Chlamydomonas reinhardtii CHLRE_16g683081v5, YchJ-like middle NTF2-like domain-containing protein

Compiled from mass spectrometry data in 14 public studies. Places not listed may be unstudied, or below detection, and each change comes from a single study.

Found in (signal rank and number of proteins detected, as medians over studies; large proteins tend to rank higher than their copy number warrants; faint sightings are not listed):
- cultured cells | rank 1200 of 2900 (12 studies, middle half 1100 to 1600)

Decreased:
- very low CO2 (24 h) vs high CO2, in wild type, in Chlamydomonas reinhardtii CC-4349 cells grown photoautotrophically: 1.9× (n=6)

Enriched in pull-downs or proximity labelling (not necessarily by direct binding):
- HA-tagged uL5 pull-down (chloramphenicol) vs untagged control pull-down, in anti-HA pull-downs from Chlamydomonas reinhardtii cells: 8.5× (n=3)
- uL5c-HA pull-down vs untagged control, both at 25 °C, in anti-HA pull-downs of plastid ribosomes (uL5c-HA) from Chlamydomonas reinhardtii CC-1690 cells vs anti-HA pull-downs from Chlamydomonas reinhardtii CC-1690 cells without HA-tagged protein: quantified only in L5-HA 25C (n=3)

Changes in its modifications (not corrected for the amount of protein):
- S112 phosphorylation (CHLRE_16g683081v5): high light for 24 h vs normal light, in Chlamydomonas reinhardtii cells grown photoautotrophically in TP medium (strains CC-124, CC-125 and CC-4375 IFT46::YFP): quantified only in normal light (n=12)